Title: Mus musculus N-alpha-acetyltransferase 40 (Naa40) [Q8VE10]

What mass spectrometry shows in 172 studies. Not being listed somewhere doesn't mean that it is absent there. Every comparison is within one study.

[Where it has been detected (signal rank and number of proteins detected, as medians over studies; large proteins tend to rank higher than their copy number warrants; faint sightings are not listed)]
- preCFU-E bone marrow progenitors  #1200 of 4400 (1 study)
- preMegE bone marrow progenitors  #1300 of 4200 (1 study)
- pluripotent stem cells  #1800 of 7000 (1 study)
- reticulocytes  #1200 of 2700 (1 study)
- thymus  #2500 of 7900 (2 studies)
- 1-cell embryo  #1400 of 2500 (1 study)
- RAW264.7 cells (Mus musculus with Streptococcus suis)  #1500 of 2800 (1 study)
- blood progenitor cells  #2700 of 8300 (1 study)
- anterior presomitic mesoderm  #2600 of 7500 (1 study)
- CD8+ T cells  #2500 of 6800 (10 studies, middle half 2000 to 3200)
- γδT17 cells  #2400 of 6100 (1 study)
- somites  #2700 of 7500 (1 study)
- liver-recruited macrophages  #2100 of 4600 (1 study)
- Hoxb8 progenitor cells  #2200 of 4800 (1 study)
- pre-B cells  #1800 of 3100 (1 study)
- embryonic stem cells  #2200 of 5000 (21 studies, middle half 1900 to 2500)
- hematopoietic progenitor cells  #2600 of 6600 (1 study)
- posterior presomitic mesoderm  #2700 of 7400 (1 study)
- E0771 cells  #2500 of 6000 (1 study)
- neuroblastoma tumor  #2900 of 8200 (2 studies, 2700 to 3100)
- fetal liver HSPCs  #2000 of 3800 (1 study)
- cytotoxic T cells  #2600 of 6600 (5 studies, 2200 to 3000)
- lineage-negative bone marrow cells  #2000 of 4000 (1 study)
- IMG microglial cells  #2900 of 7700 (2 studies, 2800 to 2900)
- activated B cells  #2900 of 7800 (2 studies, 2500 to 3200)
- retinal progenitor cells  #2300 of 4700 (1 study)
- Th17 cells  #1800 of 3100 (1 study)
- Hepa 1-6 cells  #2200 of 4500 (1 study)
- gastruloids  #2400 of 5000 (1 study)
- neural stem cells  #2600 of 6000 (2 studies, 2000 to 3200)
- spermatogonia  #2600 of 5900 (2 studies, 1800 to 3500)
- Hoxb8-FL cells  #1800 of 2600 (1 study)
- intestinal organoids  #2500 of 5300 (2 studies, 2000 to 3100)
- T cells  #2800 of 6800 (2 studies, 2300 to 3400)
- T-cell blasts  #2200 of 4100 (1 study)
- muscle stem cells  #2900 of 6900 (1 study)
- colon (Mus musculus with Citrobacter rodentium)  #2400 of 4700 (1 study)
- immortalized bone marrow-derived macrophages  #2700 of 5700 (2 studies, 1300 to 4000)
- mast cells  #2900 of 6600 (1 study)
- activated splenocytes  #2500 of 5000 (1 study)
- bone marrow monocytes  #2300 of 4100 (1 study)
- CD4+ T cells  #2900 of 6100 (5 studies, 2000 to 3800)
- podocytes  #3200 of 7400 (1 study)
- embryo  #2700 of 5400 (2 studies, 2600 to 2900)
- embryo head  #3200 of 7400 (1 study)
- BV-2 cells  #3000 of 6200 (3 studies, 2800 to 3800)
- mIMCD3 cells  #2900 of 5400 (1 study)
- Ba/F3 cells  #3000 of 5700 (1 study)
- Hoxb8-derived neutrophils  #2500 of 3900 (1 study)
- head  #3100 of 5800 (1 study)
- Th2 cells  #3400 of 7200 (2 studies, 3100 to 3700)
- cardiac outflow tract  #3200 of 6200 (1 study)
- NIH-3T3 cells  #3400 of 6800 (2 studies, 3200 to 3600)
- ovary  #3700 of 7900 (1 study)
- marginal zone B cells  #2900 of 4900 (1 study)
- small cell lung cancer cells  #3200 of 5700 (1 study)
- splenic marginal zone B cells  #2900 of 4900 (1 study)
- stomach  #3700 of 7700 (1 study)
- C2C12 cells  #3600 of 7200 (1 study)
- MII oocytes  #3100 of 5200 (2 studies, 2500 to 3600)
- B16-F10 cells  #3600 of 7400 (1 study)
- MutuDC cells  #3400 of 6400 (1 study)
- forearm bone  #3400 of 6400 (1 study)
- femur  #3400 of 6200 (1 study)
- round spermatids  #3400 of 6100 (2 studies, 3400 to 3500)
- bone marrow pro/pre-B cells  #2800 of 4200 (1 study)
- spleen  #3900 of 7500 (5 studies, 2300 to 4500)
- neocortex  #3200 of 5100 (1 study)
- pancreas  #4000 of 7900 (1 study)
- lymph node T cells  #3800 of 7000 (1 study)
- primary myoblasts  #3500 of 6000 (1 study)
- colon epithelial cells  #3100 of 4700 (1 study)
- fibroblasts  #3700 of 6400 (2 studies, 3300 to 4100)
- immortalized macrophages  #3300 of 4900 (1 study)
- testis  #4300 of 8400 (5 studies, 3500 to 5500)
- bEnd.3 cells  #3500 of 5300 (2 studies, 3200 to 3700)
- small intestine  #3900 of 6900 (1 study)
- colon  #4300 of 8200 (2 studies, 3800 to 4800)
- ML-1 cells  #4000 of 7000 (1 study)
- BMA3.1A7 cells  #3600 of 5500 (1 study)
- bone marrow-derived macrophages  #3900 of 6300 (5 studies, 530 to 4400)
- embryonic fibroblasts  #4100 of 6800 (10 studies, middle half 3400 to 4500)
- liver  #4000 of 6400 (9 studies, middle half 3600 to 4300)
- LM3 cells  #3900 of 5800 (1 study)
- spinal cord macrophages  #4700 of 8400 (1 study)
- preosteoclasts  #3900 of 5600 (1 study)
- B cells  #4300 of 7000 (2 studies, 3800 to 4900)
- gonadal white adipocytes  #4600 of 7600 (1 study)
- pelvis  #4100 of 6100 (1 study)
- intestine  #4800 of 8000 (1 study)
- kidney  #5000 of 7900 (3 studies, 3300 to 5100)
- MIN6 cells  #5600 of 8300 (1 study)

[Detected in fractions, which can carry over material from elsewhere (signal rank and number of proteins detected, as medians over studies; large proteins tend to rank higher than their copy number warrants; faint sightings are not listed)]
- pachytene/diplotene/diakinesis spermatocytes, chromatin  #220 of 2000 (1 study)
- T-cell blasts, exosomes  #870 of 3500 (1 study)
- embryonic stem cells, nucleus  #1200 of 6700 (1 study)
- pluripotent stem cells, chromatin  #1100 of 5600 (1 study)
- C2C12 cells, nucleus  #1400 of 5800 (1 study)

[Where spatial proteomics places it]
- nucleus  RAW264.7 cells
- nuclear chromatin  E14TG2a cells
- chromatin  E14TG2a cells

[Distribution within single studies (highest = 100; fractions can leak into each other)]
- BV-2 cells 100, cultured microglia 14, microglia 9
- fractions of neural stem cells: nucleus 100, cytosol 30, whole 27

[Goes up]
- primary B cells from mouse lymph nodes, activated in culture | LPS + IL-4 stimulation vs naive | 2.7x (n=3)
- primary B cells from mouse lymph nodes | activated vs naive | 2.1x (n=3)
- CD19+ B cells sorted from lymph nodes of adult C57BL/6 mice | LPS and IL-4 (24 h) vs naive | 1.6x (n=3)
- splenic CD23+ B cells from mice, purified and stimulated in vitro | TLR9 ligand added vs none, in wild-type B cells stimulated with anti-IgM and anti-CD40 | 1.4x (n=4)
- splenic CD23+ B cells from mice, purified and stimulated in vitro | TLR9 ligand added vs none, in Rock1 knockout B cells stimulated with anti-IgM and anti-CD40 | 1.5x (n=4)
- B cells purified from lymph nodes of adult C57BL/6 mice | anti-CD40 + IL-4 (40 h) vs naive | 2.4x (n=3)
- B cells purified from lymph nodes of adult C57BL/6 mice | anti-IgM (40 h) vs naive | 2.4x (n=3)
- B cells purified from lymph nodes of adult C57BL/6 mice | anti-IgM + anti-CD40 (40 h) vs naive | 2.3x (n=3)
- B cells purified from lymph nodes of adult C57BL/6 mice | anti-IgM + anti-CD40 + IL-4 (40 h) vs naive | 2.6x (n=3)
- B cells purified from lymph nodes of adult C57BL/6 mice | anti-IgM + IL-4 (40 h) vs naive | 2.7x (n=3)
- single pre-implantation mouse embryos | FOXO inhibitor vs none, both under mTOR inhibitor for 5 days | 1.7x (n=4)
- cytoplasmic fraction of bone marrow cells from INR leukemic mice co-cultured with bone marrow endothelial cells | Compound 27 Elovl1 inhibitor (5 days) vs vehicle | 1.9x (n=3)
- CD8+ T cells from wild-type mice | CD3/CD28 stimulation for 48 h vs not stimulated, Foxk1 knockout | 2.8x (n=4)
- EpCAM+ colonic epithelial cells sorted from distal colon of C57BL/6 mice | wild-type C. rodentium-attached cells (6 dpi) vs uninfected | 1.7x (n=3)
- EpCAM+ colonic epithelial cells sorted from distal colon of C57BL/6 mice | CRM12 C. rodentium-attached cells (6 dpi) vs uninfected | 1.5x (n=3)
- immortalized mouse macrophages with CRISPR MARCKS knockout | LPS (6 h) vs untreated, in MARCKS knockout cells | 2.2x (n=3)
- immortalized mouse macrophages with CRISPR MARCKS knockout | LPS (24 h) vs untreated, in MARCKS knockout cells | 2.1x (n=3)
- intestinal epithelial cells isolated from the colon of mice | wild-type Citrobacter rodentium infection vs uninfected | 1.5x (n=2)
- whole lung of C57BL/6 mice | old (24 months) vs young (3 months) | quantified only in old (n=4)
- Wnk1 fl/- MLL-AF9 mouse leukaemia cells grown in culture | WNK1 inhibitor Compound 12 (3 h) vs DMSO | 1.3x (n=4)
- naive CD4+ T cells purified from spleens of mice | 24 h activation with anti-CD3/CD28 vs resting, young mice | 3.8x (n=3)
- sorted male germ cells from mouse testis | early pachytene vs zygotene spermatocytes | 1.6x (n=3)

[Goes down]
- primary B cells from mouse lymph nodes | MYCi361 vs untreated, both activated | 1.6x (n=3)
- mouse embryonic stem cells (E14TG2a) differentiated towards epiblast-like cells | 48 h of epiblast-like cell induction vs untreated | 1.9x (n=4)
- mouse embryonic stem cells (E14TG2a) differentiated towards epiblast-like cells | 72 h of epiblast-like cell induction vs untreated | 2.1x (n=4)
- mouse E14Tg2a embryonic stem cells | serum/LIF steady state vs 2iL ground state | 1.5x (n=3)
- mouse E14Tg2a embryonic stem cells | epiblast-like stem cells (72 h) vs 2iL ground state | 1.8x (n=3)
- mouse E14Tg2a embryonic stem cells | 2iL to serum/LIF for 3 days vs 2iL | 2.1x (n=3)
- mouse E14Tg2a embryonic stem cells | 2iL to serum/LIF for 7 days vs 2iL | 1.6x (n=3)
- mouse E14Tg2a embryonic stem cells | PD0325901 only (CHIR99021 withdrawn) for 3 days vs 2iL | 1.5x (n=3)
- female 1.8 XX mouse embryonic stem cells | XO vs XX wild type | 1.5x (n=6)
- epiblast-like cells differentiated for 48 h from mouse J1 embryonic stem cells vs naive mouse J1 embryonic stem cells cultured in 2i/LIF | epiblast-like cells (48 h differentiation) vs naive embryonic stem cells, both wild type | 2x (n=3)
- mini-gut organoids grown from mouse Lgr5+ intestinal stem cells in Matrigel | differentiated enterocyte-like state (Wnt inhibition with IWP-2) vs crypt-like state (Wnt stimulation with CHIR99021) | 2.5x (n=3)
- mini-gut organoids grown in Matrigel from mouse Lgr5+ intestinal stem cells | differentiated (Wnt inhibition, IWP-2) vs crypt-like (Wnt stimulation, CHIR99021) | 2.6x (n=3)
- kidney of C57BL/6J mice | 4 weeks vs 1 week of age | 1.8x (n=10)
- late 2-cell embryos of B6D2F1 mice vs late 1-cell embryos of B6D2F1 mice | late 2-cell embryos vs late 1-cell embryos | 3.4x (n=2)
- mouse oocytes and preimplantation embryos | late 2-cell embryo vs late 1-cell embryo | 2.9x (n=3)
- sorted blood reticulocytes of mice | Maea conditional knockout vs wild type | 1.9x (n=3)
- sorted blood reticulocytes of mice | Ube2h conditional knockout (Vav1-Cre) vs wild type | 1.5x (n=3)
- sorted male germ cells from mouse testis | round spermatids vs late diplotene spermatocytes | 2.5x (n=3)
- back skin of adult mice | cligosiban vs vehicle gel, both with imiquimod | 1.5x (n=6)

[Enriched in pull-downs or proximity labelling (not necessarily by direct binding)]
- streptavidin pull-downs after antibody-targeted ProtA-Turbo biotinylation in mouse embryonic stem cells | H3K9me3-targeted ProtA-Turbo vs IgG-targeted control, in Suv39h wild-type cells | 2x (n=2)

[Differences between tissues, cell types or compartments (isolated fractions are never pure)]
- Mus musculus bone marrow monocytes | CD11b-high vs CD11b-low precursors, both from control mice | 1.6x lower (n=4)
- mouse neural stem cells | nucleus vs whole cell input | 3.8x higher (n=4)
- mouse neural stem cells | nucleus vs cytosol | 3x higher (n=4)
- Mus musculus | pDC vs cDC2 | 1.6x lower (n=4)
- Mus musculus T-cell blasts | TIS vs parental cell lysate | 3.3x higher (n=3)
- Mus musculus T-cell blasts | exosomes vs parental cell lysate | 7.4x higher (n=3)
- Mus musculus T-cell blasts | exosomes vs parental cell lysate | 8.6x higher (n=3)